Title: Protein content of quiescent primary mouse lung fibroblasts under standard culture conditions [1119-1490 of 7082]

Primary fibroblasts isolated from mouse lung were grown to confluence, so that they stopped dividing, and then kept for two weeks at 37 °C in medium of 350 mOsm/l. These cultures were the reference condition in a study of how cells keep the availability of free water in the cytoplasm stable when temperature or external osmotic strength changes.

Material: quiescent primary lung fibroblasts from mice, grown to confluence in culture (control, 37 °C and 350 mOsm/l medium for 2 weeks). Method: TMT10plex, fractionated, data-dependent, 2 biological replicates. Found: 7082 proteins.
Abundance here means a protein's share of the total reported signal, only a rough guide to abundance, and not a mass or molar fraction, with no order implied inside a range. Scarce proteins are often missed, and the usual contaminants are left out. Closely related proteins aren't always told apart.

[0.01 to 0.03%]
{"Symbol": "Aacs", "Name": "Acetoacetyl-CoA synthetase"}
{"Symbol": "Aak1", "Name": "AP2-associated protein kinase 1"}
{"Symbol": "Acad9", "Name": "Complex I assembly factor ACAD9, mitochondrial"}
{"Symbol": "Acadm", "Name": "Medium-chain specific acyl-CoA dehydrogenase, mitochondrial"}
{"Symbol": "Acat2", "Name": "Acetyl-CoA acetyltransferase, cytosolic"}
{"Symbol": "Acin1", "Name": "Apoptotic chromatin condensation inducer in the nucleus"}
{"Symbol": "Acot7", "Name": "Cytosolic acyl coenzyme A thioester hydrolase"}
{"Symbol": "Acsl1", "Name": "Long-chain-fatty-acid--CoA ligase 1"}
{"Symbol": "Actc1/Acta1", "Name": "Actin, alpha cardiac muscle 1"}
{"Symbol": "Adam9", "Name": "Disintegrin and metalloproteinase domain-containing protein 9"}
{"Symbol": "Adsl", "Name": "Adenylosuccinate lyase"}
{"Symbol": "Akap9", "Name": "A kinase anchor protein 9"}
{"Symbol": "Alad", "Name": "Delta-aminolevulinic acid dehydratase"}
{"Symbol": "Ampd2", "Name": "AMP deaminase 2"}
{"Symbol": "Angptl2", "Name": "Angiopoietin-related protein 2"}
{"Symbol": "Ano10", "Name": "Anoctamin-10"}
{"Symbol": "Anp32e", "Name": "Acidic leucine-rich nuclear phosphoprotein 32 family member E"}
{"Symbol": "Anxa11", "Name": "Annexin A11"}
{"Symbol": "Anxa8", "Name": "Annexin A8"}
{"Symbol": "Apmap", "Name": "Adipocyte plasma membrane-associated protein"}
{"Symbol": "Arf5", "Name": "ADP-ribosylation factor 5"}
{"Symbol": "Arf6", "Name": "ADP-ribosylation factor 6"}
{"Symbol": "Arfgap3", "Name": "ADP-ribosylation factor GTPase-activating protein 3"}
{"Symbol": "Arfgef2", "Name": "Brefeldin A-inhibited guanine nucleotide-exchange protein 2"}
{"Symbol": "Arhgef7", "Name": "Rho guanine nucleotide exchange factor 7"}
{"Symbol": "Arl1", "Name": "ADP-ribosylation factor-like protein 1"}
{"Symbol": "Arpc1b", "Name": "Actin-related protein 2/3 complex subunit 1B"}
{"Symbol": "Arpc5", "Name": "Actin-related protein 2/3 complex subunit 5"}
{"Symbol": "Asap1", "Name": "Arf-GAP with SH3 domain, ANK repeat and PH domain-containing protein 1"}
{"Symbol": "Atg2b", "Name": "Autophagy-related protein 2 homolog B"}
{"Symbol": "Atp13a1", "Name": "Endoplasmic reticulum transmembrane helix translocase"}
{"Symbol": "Atp5pb", "Name": "ATP synthase peripheral stalk subunit b, mitochondrial"}
{"Symbol": "Atp6v0d1", "Name": "V-type proton ATPase subunit d 1"}
{"Symbol": "Atp6v1d", "Name": "V-type proton ATPase subunit D"}
{"Symbol": "Bag6", "Name": "Large proline-rich protein BAG6"}
{"Symbol": "Baiap2l1", "Name": "BAR/IMD domain-containing adapter protein 2-like 1"}
{"Symbol": "Basp1", "Name": "Brain acid soluble protein 1"}
{"Symbol": "Bcat2", "Name": "Branched-chain-amino-acid aminotransferase, mitochondrial"}
{"Symbol": "Bicd2", "Name": "Protein bicaudal D homolog 2"}
{"Symbol": "Bin1", "Name": "Myc box-dependent-interacting protein 1"}
{"Symbol": "Camk1", "Name": "Calcium/calmodulin-dependent protein kinase type 1"}
{"Symbol": "Capns1", "Name": "Calpain small subunit 1"}
{"Symbol": "Caprin1", "Name": "Caprin-1"}
{"Symbol": "Casp3", "Name": "Caspase-3"}
{"Symbol": "Cbr3", "Name": "Carbonyl reductase [NADPH] 3"}
{"Symbol": "Cbx3", "Name": "Chromobox protein homolog 3"}
{"Symbol": "Ccar2", "Name": "Cell cycle and apoptosis regulator protein 2"}
{"Symbol": "Ccdc80", "Name": "Coiled-coil domain-containing protein 80"}
{"Symbol": "Ccdc93", "Name": "Coiled-coil domain-containing protein 93"}
{"Symbol": "Cdc42bpa", "Name": "Serine/threonine-protein kinase MRCK alpha"}
{"Symbol": "Cdk5", "Name": "Cyclin-dependent kinase 5"}
{"Symbol": "Cdv3", "Name": "Protein CDV3"}
{"Symbol": "Celf2", "Name": "CUGBP Elav-like family member 2"}
{"Symbol": "Clint1", "Name": "Clathrin interactor 1"}
{"Symbol": "Clpp", "Name": "ATP-dependent Clp protease proteolytic subunit, mitochondrial"}
{"Symbol": "Cmpk1", "Name": "UMP-CMP kinase"}
{"Symbol": "Cobll1", "Name": "Cordon-bleu protein-like 1"}
{"Symbol": "Cog3", "Name": "Conserved oligomeric Golgi complex subunit 3"}
{"Symbol": "Col14a1", "Name": "Collagen alpha-1(XIV) chain"}
{"Symbol": "Col8a1", "Name": "Collagen alpha-1(VIII) chain"}
{"Symbol": "Comt", "Name": "Catechol O-methyltransferase"}
{"Symbol": "Cope", "Name": "Coatomer subunit epsilon"}
{"Symbol": "Cpne3", "Name": "Copine-3"}
{"Symbol": "Cpox", "Name": "Oxygen-dependent coproporphyrinogen-III oxidase, mitochondrial"}
{"Symbol": "Cpt2", "Name": "Carnitine O-palmitoyltransferase 2, mitochondrial"}
{"Symbol": "Cpxm1", "Name": "Probable carboxypeptidase X1"}
{"Symbol": "Creld1", "Name": "Protein disulfide isomerase Creld1"}
{"Symbol": "Crkl", "Name": "Crk-like protein"}
{"Symbol": "Cryab", "Name": "Alpha-crystallin B chain"}
{"Symbol": "Csrp2", "Name": "Cysteine and glycine-rich protein 2"}
{"Symbol": "Cstb", "Name": "Cystatin-B"}
{"Symbol": "Ctps1", "Name": "CTP synthase 1"}
{"Symbol": "Ctsa", "Name": "Lysosomal protective protein"}
{"Symbol": "Ctsz", "Name": "Cathepsin Z"}
{"Symbol": "Cul2", "Name": "Cullin-2"}
{"Symbol": "Cul4a", "Name": "Cullin-4A"}
{"Symbol": "Dag1", "Name": "Dystroglycan 1"}
{"Symbol": "Dbi", "Name": "Acyl-CoA-binding protein"}
{"Symbol": "Dbnl", "Name": "Drebrin-like protein"}
{"Symbol": "Dcaf8", "Name": "DDB1- and CUL4-associated factor 8"}
{"Symbol": "Dcn", "Name": "Decorin"}
{"Symbol": "Dcps", "Name": "m7GpppX diphosphatase"}
{"Symbol": "Dctn4", "Name": "Dynactin subunit 4"}
{"Symbol": "Ddah2", "Name": "Putative hydrolase DDAH2"}
{"Symbol": "Ddx6", "Name": "Probable ATP-dependent RNA helicase DDX6"}
{"Symbol": "Denr", "Name": "Density-regulated protein"}
{"Symbol": "Dglucy", "Name": "D-glutamate cyclase, mitochondrial"}
{"Symbol": "Dhx30", "Name": "ATP-dependent RNA helicase DHX30"}
{"Symbol": "Dnaja1", "Name": "DnaJ homolog subfamily A member 1"}
{"Symbol": "Dnaja4", "Name": "DnaJ homolog subfamily A member 4"}
{"Symbol": "Dnajb1", "Name": "DnaJ homolog subfamily B member 1"}
{"Symbol": "Dnajb4", "Name": "DnaJ homolog subfamily B member 4"}
{"Symbol": "Drg1", "Name": "Developmentally-regulated GTP-binding protein 1"}
{"Symbol": "Drg2", "Name": "Developmentally-regulated GTP-binding protein 2"}
{"Symbol": "Dync1li2", "Name": "Cytoplasmic dynein 1 light intermediate chain 2"}
{"Symbol": "Edem3", "Name": "ER degradation-enhancing alpha-mannosidase-like protein 3"}
{"Symbol": "Eif3g", "Name": "Eukaryotic translation initiation factor 3 subunit G"}
{"Symbol": "Eif4g3", "Name": "Eukaryotic translation initiation factor 4 gamma 3"}
{"Symbol": "Eif4h", "Name": "Eukaryotic translation initiation factor 4H"}
{"Symbol": "Eif6", "Name": "Eukaryotic translation initiation factor 6"}
{"Symbol": "Emilin2", "Name": "EMILIN-2"}
{"Symbol": "Eml1", "Name": "Eml1 protein"}
{"Symbol": "Enah", "Name": "Protein enabled homolog"}
{"Symbol": "Ewsr1", "Name": "RNA-binding protein EWS"}
{"Symbol": "Exoc2", "Name": "Exocyst complex component 2"}
{"Symbol": "Exoc5", "Name": "Exocyst complex component 5"}
{"Symbol": "Fam114a2", "Name": "Protein FAM114A2"}
{"Symbol": "Fam91a1", "Name": "Protein FAM91A1"}
{"Symbol": "Fat1", "Name": "FAT atypical cadherin 1"}
{"Symbol": "Fdps", "Name": "Farnesyl pyrophosphate synthase"}
{"Symbol": "Fkbp11", "Name": "Peptidyl-prolyl cis-trans isomerase FKBP11"}
{"Symbol": "Fkbp3", "Name": "Peptidyl-prolyl cis-trans isomerase FKBP3"}
{"Symbol": "Fmod", "Name": "Fibromodulin"}
{"Symbol": "Fmr1", "Name": "Fragile X messenger ribonucleoprotein 1"}
{"Symbol": "Fubp3", "Name": "Far upstream element (FUSE) binding protein 3"}
{"Symbol": "Fut11", "Name": "GDP-fucose protein O-fucosyltransferase 4"}
{"Symbol": "Fyco1", "Name": "FYVE and coiled-coil domain-containing protein 1"}
{"Symbol": "G3bp1", "Name": "Ras GTPase-activating protein-binding protein 1"}
{"Symbol": "Gak", "Name": "Cyclin-G-associated kinase"}
{"Symbol": "Gcc2", "Name": "GRIP and coiled-coil domain-containing protein 2"}
{"Symbol": "Gclc", "Name": "Glutamate--cysteine ligase catalytic subunit"}
{"Symbol": "Get3", "Name": "ATPase GET3"}
{"Symbol": "Gfm1", "Name": "Elongation factor G, mitochondrial"}
{"Symbol": "Gigyf2", "Name": "GRB10-interacting GYF protein 2"}
{"Symbol": "Glb1", "Name": "Beta-galactosidase"}
{"Symbol": "Glo1", "Name": "Lactoylglutathione lyase"}
{"Symbol": "Gm20431", "Name": "Predicted gene 20431"}
{"Symbol": "Gmfb", "Name": "Glia maturation factor beta"}
{"Symbol": "Gnl1", "Name": "Guanine nucleotide-binding protein-like 1"}
{"Symbol": "Grb2", "Name": "Growth factor receptor-bound protein 2"}
{"Symbol": "Grhpr", "Name": "Glyoxylate reductase/hydroxypyruvate reductase"}
{"Symbol": "Gss", "Name": "Glutathione synthetase"}
{"Symbol": "Gsta4", "Name": "Glutathione S-transferase A4"}
{"Symbol": "H2az2/H2az1", "Name": "Histone H2A.V"}
{"Symbol": "H3-3a/H3-5", "Name": "Histone H3.3"}
{"Symbol": "Hectd1", "Name": "E3 ubiquitin-protein ligase HECTD1"}
{"Symbol": "Hexa", "Name": "Beta-hexosaminidase subunit alpha"}
{"Symbol": "Hexb", "Name": "Beta-hexosaminidase subunit beta"}
{"Symbol": "Hgs", "Name": "Hepatocyte growth factor-regulated tyrosine kinase substrate"}
{"Symbol": "Hk2", "Name": "Hexokinase"}
{"Symbol": "Hmcn1", "Name": "Hemicentin-1"}
{"Symbol": "Hsd17b12", "Name": "Very-long-chain 3-oxoacyl-CoA reductase"}
{"Symbol": "Igfbp7", "Name": "Insulin-like growth factor-binding protein 7"}
{"Symbol": "Ik", "Name": "Protein Red"}
{"Symbol": "Impa1", "Name": "Inositol monophosphatase 1"}
{"Symbol": "Isyna1", "Name": "Inositol-3-phosphate synthase 1"}
{"Symbol": "Itsn1", "Name": "Intersectin-1"}
{"Symbol": "Ivd", "Name": "Isovaleryl-CoA dehydrogenase, mitochondrial"}
{"Symbol": "Ivns1abp", "Name": "Influenza virus NS1A-binding protein homolog"}
{"Symbol": "Khdrbs1", "Name": "KH domain-containing, RNA-binding, signal transduction-associated protein 1"}
{"Symbol": "Kif2a", "Name": "Kinesin-like protein KIF2A"}
{"Symbol": "Larp1", "Name": "La-related protein 1"}
{"Symbol": "Lasp1", "Name": "LIM and SH3 domain protein 1"}
{"Symbol": "Lcp1", "Name": "Plastin-2"}
{"Symbol": "Letm1", "Name": "Mitochondrial proton/calcium exchanger protein"}
{"Symbol": "Lgals3bp", "Name": "Galectin-3-binding protein"}
{"Symbol": "Lmnb2", "Name": "Lamin-B2"}
{"Symbol": "Lnpep", "Name": "Leucyl-cystinyl aminopeptidase"}
{"Symbol": "Lpcat2", "Name": "Lysophosphatidylcholine acyltransferase 2"}
{"Symbol": "Lpl", "Name": "Lipoprotein lipase"}
{"Symbol": "Lrpap1", "Name": "Alpha-2-macroglobulin receptor-associated protein"}
{"Symbol": "Ltbp3", "Name": "Latent-transforming growth factor beta-binding protein 3"}
{"Symbol": "Macroh2a2", "Name": "Core histone macro-H2A.2"}
{"Symbol": "Maoa", "Name": "Amine oxidase [flavin-containing] A"}
{"Symbol": "Mccc2", "Name": "Methylcrotonoyl-CoA carboxylase beta chain, mitochondrial"}
{"Symbol": "Mcfd2", "Name": "Multiple coagulation factor deficiency protein 2 homolog"}
{"Symbol": "Mesd", "Name": "LRP chaperone MESD"}
{"Symbol": "Mia2", "Name": "Melanoma inhibitory activity protein 2"}
{"Symbol": "Mical2", "Name": "[F-actin]-monooxygenase MICAL2"}
{"Symbol": "Mmp13", "Name": "Collagenase 3"}
{"Symbol": "Mogs", "Name": "Mannosyl-oligosaccharide glucosidase"}
{"Symbol": "Mon2", "Name": "Protein MON2 homolog"}
{"Symbol": "Mpst", "Name": "3-mercaptopyruvate sulfurtransferase"}
{"Symbol": "Mrc2", "Name": "C-type mannose receptor 2"}
{"Symbol": "Mtarc2", "Name": "Mitochondrial amidoxime reducing component 2"}
{"Symbol": "Mtdh", "Name": "Protein LYRIC"}
{"Symbol": "Mtor", "Name": "Serine/threonine-protein kinase mTOR"}
{"Symbol": "Myo5a", "Name": "Unconventional myosin-Va"}
{"Symbol": "Myo6", "Name": "Unconventional myosin-VI"}
{"Symbol": "Naca", "Name": "Nascent polypeptide-associated complex subunit alpha, muscle-specific form"}
{"Symbol": "Nae1", "Name": "NEDD8-activating enzyme E1 regulatory subunit"}
{"Symbol": "Nap1l1", "Name": "Nucleosome assembly protein 1-like 1"}
{"Symbol": "Napa", "Name": "Alpha-soluble NSF attachment protein"}
{"Symbol": "Napg", "Name": "Gamma-soluble NSF attachment protein"}
{"Symbol": "Nat10", "Name": "RNA cytidine acetyltransferase"}
{"Symbol": "Ndrg2", "Name": "Protein NDRG2"}
{"Symbol": "Nenf", "Name": "Neudesin"}
{"Symbol": "Nes", "Name": "Nestin"}
{"Symbol": "Nhlrc2", "Name": "NHL repeat-containing protein 2"}
{"Symbol": "Nln", "Name": "Neurolysin, mitochondrial"}
{"Symbol": "Nop56", "Name": "Nucleolar protein 56"}
{"Symbol": "Nrbp1", "Name": "Nuclear receptor-binding protein"}
{"Symbol": "Nsfl1c", "Name": "NSFL1 cofactor p47"}
{"Symbol": "Nudcd2", "Name": "NudC domain-containing protein 2"}
{"Symbol": "Nudt21", "Name": "Cleavage and polyadenylation specificity factor subunit 5"}
{"Symbol": "Nup107", "Name": "Nuclear pore complex protein Nup107"}
{"Symbol": "Nup153", "Name": "Nuclear pore complex protein Nup153"}
{"Symbol": "Nup160", "Name": "Nuclear pore complex protein Nup160"}
{"Symbol": "Nup214", "Name": "Nuclear pore complex protein Nup214"}
{"Symbol": "Nup62", "Name": "Nuclear pore glycoprotein p62"}
{"Symbol": "Nxn", "Name": "Nucleoredoxin"}
{"Symbol": "Oplah", "Name": "5-oxoprolinase"}
{"Symbol": "Os9", "Name": "Protein OS-9"}
{"Symbol": "Oxsr1", "Name": "Serine/threonine-protein kinase OSR1"}
{"Symbol": "Pabpc4", "Name": "Polyadenylate-binding protein"}
{"Symbol": "Pals2", "Name": "Protein PALS2"}
{"Symbol": "Parp3", "Name": "Protein mono-ADP-ribosyltransferase PARP3"}
{"Symbol": "Pc", "Name": "Pyruvate carboxylase, mitochondrial"}
{"Symbol": "Pccb", "Name": "Propionyl-CoA carboxylase beta chain, mitochondrial"}
{"Symbol": "Pcdh7", "Name": "Protocadherin 7"}
{"Symbol": "Pcmt1", "Name": "Protein-L-isoaspartate(D-aspartate) O-methyltransferase"}
{"Symbol": "Pcolce", "Name": "Procollagen C-endopeptidase enhancer 1"}
{"Symbol": "Pdcd10", "Name": "Programmed cell death protein 10"}
{"Symbol": "Pdcd5", "Name": "Programmed cell death protein 5"}
{"Symbol": "Pdlim7", "Name": "PDZ and LIM domain protein 7"}
{"Symbol": "Peak1", "Name": "Inactive tyrosine-protein kinase PEAK1"}
{"Symbol": "Pgls", "Name": "6-phosphogluconolactonase"}
{"Symbol": "Pgp", "Name": "Glycerol-3-phosphate phosphatase"}
{"Symbol": "Phldb2", "Name": "Pleckstrin homology-like domain family B member 2"}
{"Symbol": "Pkn2", "Name": "Serine/threonine-protein kinase N2"}
{"Symbol": "Plbd2", "Name": "Putative phospholipase B-like 2"}
{"Symbol": "Plcd1", "Name": "1-phosphatidylinositol 4,5-bisphosphate phosphodiesterase delta-1"}
{"Symbol": "Pnpt1", "Name": "Polyribonucleotide nucleotidyltransferase 1, mitochondrial"}
{"Symbol": "Poglut1", "Name": "Protein O-glucosyltransferase 1"}
{"Symbol": "Poglut3", "Name": "Protein O-glucosyltransferase 3"}
{"Symbol": "Polr2a", "Name": "DNA-directed RNA polymerase II subunit RPB1"}
{"Symbol": "Pon2", "Name": "Serum paraoxonase/arylesterase 2"}
{"Symbol": "Postn", "Name": "Periostin"}
{"Symbol": "Ppa2", "Name": "Inorganic pyrophosphatase 2, mitochondrial"}
{"Symbol": "Ppic", "Name": "Peptidyl-prolyl cis-trans isomerase C"}
{"Symbol": "Ppp1cb", "Name": "Serine/threonine-protein phosphatase PP1-beta catalytic subunit"}
{"Symbol": "Ppp1r7", "Name": "Protein phosphatase 1 regulatory subunit 7"}
{"Symbol": "Ppp2r5e", "Name": "Serine/threonine-protein phosphatase 2A 56 kDa regulatory subunit epsilon isoform"}
{"Symbol": "Ppp6r3", "Name": "Serine/threonine-protein phosphatase 6 regulatory subunit 3"}
{"Symbol": "Prkaa1", "Name": "5'-AMP-activated protein kinase catalytic subunit alpha-1"}
{"Symbol": "Prkag1", "Name": "5'-AMP-activated protein kinase subunit gamma-1"}
{"Symbol": "Prmt1", "Name": "Protein arginine N-methyltransferase 1"}
{"Symbol": "Prmt5", "Name": "Protein arginine N-methyltransferase 5"}
{"Symbol": "Prp4k", "Name": "Serine/threonine-protein kinase PRP4 homolog"}
{"Symbol": "Prpf3", "Name": "U4/U6 small nuclear ribonucleoprotein Prp3"}
{"Symbol": "Prpsap1", "Name": "Phosphoribosyl pyrophosphate synthase-associated protein 1"}
{"Symbol": "Psma1", "Name": "Proteasome subunit alpha type-1"}
{"Symbol": "Psmb7", "Name": "Proteasome subunit beta type-7"}
{"Symbol": "Psmd8", "Name": "26S proteasome non-ATPase regulatory subunit 8"}
{"Symbol": "Psme2", "Name": "Proteasome activator complex subunit 2"}
{"Symbol": "Pspc1", "Name": "Paraspeckle component 1"}
{"Symbol": "Ptgfrn", "Name": "Prostaglandin F2 receptor negative regulator"}
{"Symbol": "Ptgr2", "Name": "Prostaglandin reductase 2"}
{"Symbol": "Ptk2b", "Name": "Protein-tyrosine kinase 2-beta"}
{"Symbol": "Ptma", "Name": "Prothymosin alpha"}
{"Symbol": "Ptprf", "Name": "Receptor-type tyrosine-protein phosphatase F"}
{"Symbol": "Ptprk", "Name": "Receptor-type tyrosine-protein phosphatase kappa"}
{"Symbol": "Purb", "Name": "Transcriptional regulator protein Pur-beta"}
{"Symbol": "Qki", "Name": "KH domain-containing RNA-binding protein QKI"}
{"Symbol": "Rab1b", "Name": "Ras-related protein Rab-1B"}
{"Symbol": "Rab6a", "Name": "Ras-related protein Rab-6A"}
{"Symbol": "Ralb", "Name": "Ras-related protein Ral-B"}
{"Symbol": "Rasa1", "Name": "Ras GTPase-activating protein 1"}
{"Symbol": "Rbm14", "Name": "RNA-binding protein 14"}
{"Symbol": "Rbm25", "Name": "RNA-binding protein 25"}
{"Symbol": "Rbmxl1", "Name": "RNA binding motif protein, X-linked-like-1"}
{"Symbol": "Rcc2", "Name": "Protein RCC2"}
{"Symbol": "Rpap3", "Name": "RNA polymerase II-associated protein 3"}
{"Symbol": "Rpl10/Rpl10l", "Name": "Large ribosomal subunit protein uL16"}
{"Symbol": "Rpl11", "Name": "Large ribosomal subunit protein uL5"}
{"Symbol": "Rpl13a", "Name": "Large ribosomal subunit protein uL13"}
{"Symbol": "Rpl15", "Name": "Large ribosomal subunit protein eL15"}
{"Symbol": "Rpl23a", "Name": "Large ribosomal subunit protein uL23"}
{"Symbol": "Rpl24", "Name": "Large ribosomal subunit protein eL24"}
{"Symbol": "Rpl30", "Name": "Large ribosomal subunit protein eL30"}
{"Symbol": "Rps10", "Name": ""}
{"Symbol": "Rps11", "Name": "Small ribosomal subunit protein uS17"}
{"Symbol": "Rps15", "Name": "Small ribosomal subunit protein uS19"}
{"Symbol": "Rps16", "Name": "Small ribosomal subunit protein uS9"}
{"Symbol": "Rps18", "Name": "Small ribosomal subunit protein uS13"}
{"Symbol": "Rps6", "Name": "Small ribosomal subunit protein eS6"}
{"Symbol": "Rps6ka3", "Name": "Ribosomal protein S6 kinase alpha-3"}
{"Symbol": "Rps9", "Name": "Small ribosomal subunit protein uS4"}
{"Symbol": "Rras", "Name": "Ras-related protein R-Ras"}
{"Symbol": "S100a1", "Name": "Protein S100-A1"}
{"Symbol": "Samm50", "Name": "Sorting and assembly machinery component 50 homolog"}
{"Symbol": "Sar1a", "Name": "Small COPII coat GTPase SAR1A"}
{"Symbol": "Sar1b", "Name": "Small COPII coat GTPase SAR1B"}
{"Symbol": "Sardh", "Name": "Sarcosine dehydrogenase, mitochondrial"}
{"Symbol": "Sarnp", "Name": "SAP domain-containing ribonucleoprotein"}
{"Symbol": "Scrib", "Name": "Protein scribble homolog"}
{"Symbol": "Sdf4", "Name": "45 kDa calcium-binding protein"}
{"Symbol": "Sec22b", "Name": "Vesicle-trafficking protein SEC22b"}
{"Symbol": "Sec23b", "Name": "Protein transport protein Sec23B"}
{"Symbol": "Sec24a", "Name": "Protein transport protein Sec24A"}
{"Symbol": "Sec24b", "Name": "SEC24 homolog B, COPII coat complex component"}
{"Symbol": "Selenof", "Name": "Selenoprotein F"}
{"Symbol": "Sfxn1", "Name": "Sideroflexin-1"}
{"Symbol": "Sgta", "Name": "Small glutamine-rich tetratricopeptide repeat-containing protein alpha"}
{"Symbol": "Sh3d21", "Name": "SH3 domain-containing protein 21"}
{"Symbol": "Sh3glb1", "Name": "Endophilin-B1"}
{"Symbol": "Sh3kbp1", "Name": "SH3 domain-containing kinase-binding protein 1"}
{"Symbol": "Slc25a11", "Name": "Mitochondrial 2-oxoglutarate/malate carrier protein"}
{"Symbol": "Slc25a24", "Name": "Mitochondrial adenyl nucleotide antiporter SLC25A24"}
{"Symbol": "Slc27a4", "Name": "Long-chain fatty acid transport protein 4"}
{"Symbol": "Slc39a10", "Name": "Zinc transporter ZIP10"}
{"Symbol": "Slc4a4", "Name": "Electrogenic sodium bicarbonate cotransporter 1"}
{"Symbol": "Slk", "Name": "STE20-like serine/threonine-protein kinase"}
{"Symbol": "Slmap", "Name": "Sarcolemmal membrane-associated protein"}
{"Symbol": "Smarca5", "Name": "SWI/SNF-related matrix-associated actin-dependent regulator of chromatin subfamily A member 5"}
{"Symbol": "Smarcc2", "Name": "SWI/SNF complex subunit SMARCC2"}
{"Symbol": "Smchd1", "Name": "Structural maintenance of chromosomes flexible hinge domain-containing protein 1"}
{"Symbol": "Smu1", "Name": "WD40 repeat-containing protein SMU1"}
{"Symbol": "Snrnp70", "Name": "U1 small nuclear ribonucleoprotein 70 kDa"}
{"Symbol": "Snrpa1", "Name": "U2 small nuclear ribonucleoprotein A'"}
{"Symbol": "Snrpb/Snrpn", "Name": "Small nuclear ribonucleoprotein-associated protein B"}
{"Symbol": "Snrpd3", "Name": "Small nuclear ribonucleoprotein Sm D3"}
{"Symbol": "Snta1", "Name": "Alpha-1-syntrophin"}
{"Symbol": "Snw1", "Name": "SNW domain-containing protein 1"}
{"Symbol": "Snx7", "Name": "Sorting nexin-7"}
{"Symbol": "Snx9", "Name": "Sorting nexin-9"}
{"Symbol": "Sod2", "Name": "Superoxide dismutase [Mn], mitochondrial"}
{"Symbol": "Son", "Name": "Protein SON"}
{"Symbol": "Sos1", "Name": "Son of sevenless homolog 1"}
{"Symbol": "Specc1", "Name": "Cytospin-B"}
{"Symbol": "Specc1l", "Name": "Cytospin-A"}
{"Symbol": "Srgap3", "Name": "SLIT-ROBO Rho GTPase-activating protein 3"}
{"Symbol": "Srp19", "Name": "Signal recognition particle 19 kDa protein"}
{"Symbol": "Srrm2", "Name": "Serine/arginine repetitive matrix protein 2"}
{"Symbol": "Srsf11", "Name": "Serine and arginine-rich splicing factor 11"}
{"Symbol": "Ssr1", "Name": "Translocon-associated protein subunit alpha"}
{"Symbol": "Ssrp1", "Name": "FACT complex subunit SSRP1"}
{"Symbol": "Stard5", "Name": "StAR-related lipid transfer protein 5"}
{"Symbol": "Stat3", "Name": "Signal transducer and activator of transcription 3"}
{"Symbol": "Stk3", "Name": "Serine/threonine-protein kinase 3"}
{"Symbol": "Stoml2", "Name": "Stomatin-like protein 2, mitochondrial"}
{"Symbol": "Strn3", "Name": "Striatin-3"}
{"Symbol": "Stxbp1", "Name": "Syntaxin-binding protein 1"}
{"Symbol": "Suclg1", "Name": "Succinate--CoA ligase [ADP/GDP-forming] subunit alpha, mitochondrial"}
{"Symbol": "Surf4", "Name": "Surfeit locus protein 4"}
{"Symbol": "Syap1", "Name": "Synapse-associated protein 1"}
{"Symbol": "Tbcd", "Name": "Tubulin-specific chaperone D"}
{"Symbol": "Tfg", "Name": "PB1 domain-containing protein"}
{"Symbol": "Tjp2", "Name": "Tight junction protein 2"}
{"Symbol": "Tm9sf3", "Name": "Transmembrane 9 superfamily member 3"}
{"Symbol": "Tmed5", "Name": "Transmembrane emp24 domain-containing protein 5"}
{"Symbol": "Tmem43", "Name": "Transmembrane protein 43"}
{"Symbol": "Tmtc3", "Name": "Protein O-mannosyl-transferase TMTC3"}
{"Symbol": "Tns1", "Name": "Tensin-1"}
{"Symbol": "Tom1l2", "Name": "TOM1-like protein 2"}
{"Symbol": "Top2a", "Name": "DNA topoisomerase 2-alpha"}
{"Symbol": "Tor1aip1", "Name": "Torsin-1A-interacting protein 1"}
{"Symbol": "Trip10", "Name": "Cdc42-interacting protein 4"}
{"Symbol": "Trnt1", "Name": "CCA tRNA nucleotidyltransferase 1, mitochondrial"}
{"Symbol": "Twf1", "Name": "Twinfilin-1"}
{"Symbol": "Txnip", "Name": "Thioredoxin-interacting protein"}
{"Symbol": "Ube2k", "Name": "Ubiquitin-conjugating enzyme E2 K"}
{"Symbol": "Ube2m", "Name": "NEDD8-conjugating enzyme Ubc12"}
{"Symbol": "Ube2o", "Name": "(E3-independent) E2 ubiquitin-conjugating enzyme UBE2O"}
{"Symbol": "Ube3a", "Name": "Ubiquitin-protein ligase E3A"}
{"Symbol": "Ubr5", "Name": "E3 ubiquitin-protein ligase UBR5"}
{"Symbol": "Uchl3", "Name": "Ubiquitin carboxyl-terminal hydrolase isozyme L3"}
{"Symbol": "Unc45a", "Name": "Protein unc-45 homolog A"}
{"Symbol": "Usp15", "Name": "Ubiquitin carboxyl-terminal hydrolase 15"}
{"Symbol": "Usp39", "Name": "Ubiquitin carboxyl-terminal hydrolase 39"}
{"Symbol": "Usp7", "Name": "Ubiquitin carboxyl-terminal hydrolase 7"}
{"Symbol": "Vasp", "Name": "Vasodilator-stimulated phosphoprotein"}
{"Symbol": "Vcpip1", "Name": "Deubiquitinating protein VCPIP1"}
{"Symbol": "Vldlr", "Name": "Very low-density lipoprotein receptor"}
{"Symbol": "Vps13a", "Name": "Intermembrane lipid transfer protein VPS13A"}
{"Symbol": "Vps36", "Name": "Vacuolar protein-sorting-associated protein 36"}
{"Symbol": "Wars1", "Name": "Tryptophan--tRNA ligase, cytoplasmic"}
{"Symbol": "Wdr11", "Name": "WD repeat-containing protein 11"}
{"Symbol": "Xpo7", "Name": "Exportin-7"}
{"Symbol": "Xrn2", "Name": "5'-3' exoribonuclease 2"}
{"Symbol": "Zc3h15", "Name": "Zinc finger CCCH domain-containing protein 15"}
{"Symbol": "Zmpste24", "Name": "CAAX prenyl protease 1 homolog"}